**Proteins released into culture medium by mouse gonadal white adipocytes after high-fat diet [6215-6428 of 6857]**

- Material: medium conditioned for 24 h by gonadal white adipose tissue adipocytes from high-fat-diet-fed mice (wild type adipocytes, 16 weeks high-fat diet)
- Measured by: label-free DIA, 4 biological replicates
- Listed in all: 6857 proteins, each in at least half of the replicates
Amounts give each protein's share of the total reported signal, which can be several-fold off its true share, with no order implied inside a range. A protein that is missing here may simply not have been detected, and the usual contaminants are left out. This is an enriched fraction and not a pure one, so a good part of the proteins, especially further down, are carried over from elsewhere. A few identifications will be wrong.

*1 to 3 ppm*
2310022A10Rik; 4933409G03Rik; Accs; Acd: annotated in: nucleus and chromosome; Adamts2: annotated in: secreted and extracellular space; Adamts5: annotated in: secreted and extracellular space; Adap1; Adrb3: annotated in: cell membrane; Afap1: annotated in: cytoplasm and cytoskeleton; Afg2a: annotated in: cytoplasm and mitochondrion; Akt3: annotated in: nucleus and cytoplasm; Alg14: annotated in: endoplasmic reticulum; Alpl: annotated in: cell membrane and extracellular vesicle membrane; Als2; Ankmy2: annotated in: cell projection and cilium; Ankrd49: annotated in: nucleus; Ano4; Arfip2: annotated in: Golgi; Arhgap29; Arhgap39: annotated in: nucleus; Arid2: annotated in: nucleus; Bcar3: annotated in: cytoplasm and cell junction; Bcs1l: annotated in: mitochondrion; Brpf3: annotated in: nucleus; Cadm3: annotated in: cell membrane and cell junction; Card14: annotated in: cytoplasm; Ccdc186; Cdc34: annotated in: cytoplasm and nucleus; Cdc42ep1: annotated in: endomembrane system and cytoplasm; Cdk1: annotated in: nucleus and cytoplasm.
Cdk14: annotated in: cell membrane and cytoplasm; Cdk17; Cdk9: annotated in: nucleus and cytoplasm; Cdkl4: annotated in: cytoplasm; Cep120: annotated in: cytoplasm and cytoskeleton; Cep41: annotated in: cytoplasm and cytoskeleton; Coil: annotated in: nucleus and cajal body; Cpsf7; Cyp1a2: annotated in: endoplasmic reticulum and microsome membrane; Cyp4f17; Dgcr8: annotated in: nucleus and nucleolus; Dhdds: annotated in: endoplasmic reticulum; Dnajc17: annotated in: cytoplasm and nucleus; Dnajc21: annotated in: cytoplasm and nucleus; Dvl3: annotated in: cytoplasm; Efcab6: annotated in: nucleus and cytoplasm; Eloa: annotated in: nucleus; Epb41l3: annotated in: cytoplasm and cytoskeleton; Epg5: annotated in: cytoplasm and perinuclear region; Ercc2: annotated in: nucleus and cytoplasm; Fam76b: annotated in: nucleus; Fbxo38: annotated in: cytoplasm and cytosol; Fbxo42; Fer: annotated in: cytoplasm and cytoskeleton; Fhl2: annotated in: cytoplasm and nucleus; Fmnl3: annotated in: cytoplasm and cell membrane; Gch1: annotated in: cytoplasm and nucleus; Gls: annotated in: mitochondrion and cytoplasm; Gm45861; Golm1: annotated in: Golgi.
Gpatch2: annotated in: nucleus and nucleolus; Gpr139: annotated in: cell membrane; Gpx8: annotated in: membrane; Gtf2h1: annotated in: nucleus; Gucy1a1: annotated in: cytoplasm; Habp4: annotated in: nucleus and cytoplasm; Hamp: annotated in: secreted; Haus5: annotated in: cytoplasm and cytoskeleton; Heatr6; Hectd4; Helz: annotated in: nucleus; Helz2: annotated in: cytoplasm; Hmgn3: annotated in: nucleus; Hnrnpd; Hpca: annotated in: cytoplasm and cytosol; Hpdl: annotated in: mitochondrion; Hus1b; Ids: annotated in: lysosome; Ints11: annotated in: nucleus and cytoplasm; Irak3: annotated in: cytoplasm and nucleus; Ireb2: annotated in: cytoplasm; Isg20: annotated in: nucleus and nucleolus; Itpr3: annotated in: endoplasmic reticulum and cytoplasmic vesicle; Kbtbd11; Kcnk10: annotated in: cell membrane; Kctd21; Khdc4: annotated in: nucleus and cytoplasm; Kif1b: annotated in: cytoplasm and cytoskeleton; Kit: annotated in: cell membrane and cytoplasm; Lacc1: annotated in: cytoplasm and nucleus.
Layn: annotated in: membrane; Lbhd2; Lgalsl; Lgi3: annotated in: secreted and cytoplasmic vesicle; Lipo2; Lmtk3: annotated in: membrane and cell projection; Loxl3; Lrif1; Lrrc32: annotated in: cell membrane and cell surface; Map3k1; Map3k4: annotated in: cytoplasm and perinuclear region; Map7: annotated in: cytoplasm and perinuclear region; Mars2: annotated in: mitochondrion; Mdc1: annotated in: nucleus and chromosome; Med8: annotated in: nucleus; Mgl2; Mgrn1: annotated in: early endosome and cytoplasm; Mlx: annotated in: cytoplasm and nucleus; Mmaa: annotated in: mitochondrion and cytoplasm; Mob3b; Mrpl11: annotated in: mitochondrion; Mrpl17: annotated in: mitochondrion; Mrpl3: annotated in: mitochondrion; Msh6: annotated in: nucleus and chromosome; mt-Nd2: annotated in: mitochondrion; Mtg1: annotated in: mitochondrion; Naa30: annotated in: cytoplasm and nucleus; Nat10: annotated in: nucleus and nucleolus; Nav1: annotated in: cytoplasm and cytoskeleton; Nde1: annotated in: cytoplasm and cytoskeleton.
Ndufaf7: annotated in: mitochondrion; Ndufaf8: annotated in: mitochondrion; Nfrkb: annotated in: nucleus; Noc2l: annotated in: nucleus and nucleoplasm; Nrbp2: annotated in: cytoplasm; Nrg3: annotated in: cell membrane and secreted; Nsrp1: annotated in: nucleus; Nt5c3b: annotated in: cytoplasm; Numbl: annotated in: cytoplasm; Nup35: annotated in: nucleus and nuclear pore complex; Palm3: annotated in: cytoplasm and cell membrane; Pamr1: annotated in: secreted; Pan3: annotated in: cytoplasm and p-body; Parp2: annotated in: nucleus and chromosome; Pcdhb7; Pear1: annotated in: cell membrane and cell projection; Pex13: annotated in: peroxisome; Phf10: annotated in: nucleus; Phf14: annotated in: nucleus and chromosome; Phkg2; Phldb2: annotated in: cytoplasm and membrane; Pou4f1: annotated in: nucleus and cytoplasm; Ppil2: annotated in: nucleus; Ppp2r5c; Pptc7: annotated in: mitochondrion; Prkci: annotated in: cytoplasm and membrane; Prkcq: annotated in: cytoplasm and cell membrane; Prkd1: annotated in: cytoplasm and cell membrane; Prmt6: annotated in: nucleus; Prps1l1.
Prss23: annotated in: secreted; Ptpn18: annotated in: nucleus and cytoplasm; Pus7l; Pusl1; Rftn2: annotated in: cell membrane; Ric1: annotated in: cytoplasm and cytosol; Rit1: annotated in: cell membrane; Rnf149: annotated in: membrane; Rogdi: annotated in: nucleus and presynapse; Rpap1: annotated in: nucleus; Rpf1: annotated in: nucleus and nucleolus; Rps6ka4: annotated in: nucleus; Rrp15; Sbf2: annotated in: cytoplasm and perinuclear region; Sbno2; Scn1b: annotated in: cell membrane and perikaryon; Slc16a10: annotated in: cell membrane and basolateral cell membrane; Slc16a3: annotated in: cell membrane and basolateral cell membrane; Slc26a11: annotated in: cell membrane and lysosome; Slc7a5: annotated in: apical cell membrane and cell membrane; Slco2b1: annotated in: cell membrane and basal cell membrane; Smc4: annotated in: nucleus and cytoplasm; Smpd4: annotated in: endoplasmic reticulum and Golgi; Sp110: annotated in: nucleus; Spen: annotated in: nucleus; Sphk1: annotated in: cytoplasm and endosome membrane; Supt20h; Synm: annotated in: cytoplasm and cytoskeleton; Tanc2: annotated in: cell projection and dendritic spine; Tepsin: annotated in: Golgi and cytoplasmic vesicle.
Thada; Thoc5: annotated in: nucleus and cytoplasm; Tie1: annotated in: cell membrane; Tjap1: annotated in: Golgi and cell junction; Tlr2: annotated in: cell membrane and cytoplasmic vesicle; Tmem176b: annotated in: nucleus; Tmem181a; Tomm7: annotated in: mitochondrion; Trdc; Trim2: annotated in: cytoplasm; Trim26: annotated in: cytoplasm and nucleus; Trip4: annotated in: nucleus and cytoplasm; Trmt10c: annotated in: mitochondrion; Tspan9: annotated in: membrane; Ttc7a: annotated in: cytoplasm and cell membrane; Ubr7; Ucp3: annotated in: mitochondrion; Ulk3: annotated in: cytoplasm; Urb1: annotated in: nucleus and nucleolus; Vcf1; Vps37b: annotated in: late endosome membrane; Vsig10: annotated in: membrane; Wapl: annotated in: nucleus and chromosome; Wipi1: annotated in: Golgi and endosome; Xaf1: annotated in: cytoplasm and nucleus; Xrcc4: annotated in: nucleus and chromosome; Zbtb20: annotated in: nucleus; Zbtb21; Zc3h12a: annotated in: nucleus and cytoplasm; Zc3h14: annotated in: nucleus.
Zfand1: annotated in: cytoplasm and stress granule; Zhx1: annotated in: nucleus; Znf385b: annotated in: nucleus; Znf511: annotated in: nucleus.